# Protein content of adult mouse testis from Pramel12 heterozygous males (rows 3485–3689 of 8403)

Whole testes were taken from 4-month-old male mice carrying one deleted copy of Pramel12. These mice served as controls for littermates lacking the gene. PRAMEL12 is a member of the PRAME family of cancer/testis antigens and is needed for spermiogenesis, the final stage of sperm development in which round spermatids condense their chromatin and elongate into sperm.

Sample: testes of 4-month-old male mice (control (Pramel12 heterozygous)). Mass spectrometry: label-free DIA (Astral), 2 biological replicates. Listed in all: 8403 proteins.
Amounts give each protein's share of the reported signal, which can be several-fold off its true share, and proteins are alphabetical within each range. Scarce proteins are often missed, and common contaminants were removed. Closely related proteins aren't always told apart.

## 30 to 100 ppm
Acsbg2; Adad2; Adam18; Adhfe1; Agps; Anxa1; Apoe; Aqp7; Arfgap2; Asap1; Asf1b; Atg4b; Atxn2; Baz1a; Bbs5; Bcl7c; Becn1; Bet1; Bet1l; Bola3; Bpi.
C8g; Capn2; Cbl; Cdc37l1; Cdk12; Celf2; Cep85; Cfap418; Cfap45; Cldn11; Clp1; Clstn1; Col4a2; Colgalt1; Corin; Cpt1c; Ctsz; Cuta; CX049_MOUSE; Cygb; Dctn5.
Dera; Dis3; Dmwd; Dnaaf6; Dnai7; Dnajc19; Dnajc24; Eif2s3x; Emc6; Entpd1; Eps15l1; Fbxo2; Fbxo3; Frey1; Fscn3; Fyco1; Gaa; Gle1; Glrx; Gm136; Gmds.
Gna13; Gns; Gpaa1; Gsk3b; Gstt4; Hexa; Hspa12b; Hydin; Hypk; IDHG2_MOUSE; Ift70a1; IGHG3_MOUSE; Ilkap; Impdh1; Inpp5a; Jpt2; Kdm3a; KV5AB_MOUSE; Lamtor2; Lrrc36; Ltn1.
Man1a2; Manba; Map2k4; Mark2; Mark3; Mavs; Mcfd2; Med1; Mff; Mov10; Mre11; Mrpl45; Mrps22; Mrps24; Msra; Mtor; Mycbpap; Nat10; Ncf2; Nckap1; Nelfb.
Nkiras2; Nop9; Nsmce1; Nub1; Nucb2; Nudt16; Nudt5; Nup85; Oga; Ogt; Ovca2; P4ha1; Pacsin2; Parva; Pcf11; Pdxp; Pex3; Pfkfb2; Pik3c2a; Pip4k2c; Pkn1.
Plpp1; Polr2i; Ppm1j; Prp4k; Prpf40b; Psen1; Ptgds; Ptp4a2; Ptpmt1; Pwwp3a; Rab9a; Rabgap1l; Rbm12; Rbm15; Rbp4; Rfx2; Ribc1; Rnf32; Rock1; Rufy3; Scamp4.
Sec23b; Sec24a; Seh1l; Selenof; Septin5; Sipa1l3; Slc4a2; Slu7; Smarcd1; Smc2; Smg9; Smndc1; Smpdl3b; Snapin; Spats2; Spmip5; Stk10; Sun3; Supt6h; Syce2; Tbce.
Tektip1; Tfip11; Timm21; Tjp2; Tmem109; Tmem115; Tmem70; Tpd52; Tpd52l1; Tpm4; Trir; Trmt1; Trmt10a; Tsr2; Twf2; Txndc8; Ubac1; Ube2o; Ubqln2; Ubxn11; Uck1.
Uevld; Uqcc2; Uqcc3; Urb1; Uros; Vac14; Vipas39; Vwa8; Washc4; Wfdc15a; Xpo4; Yaf2; Ythdc1; Zfand6; Znf541; Zpr1.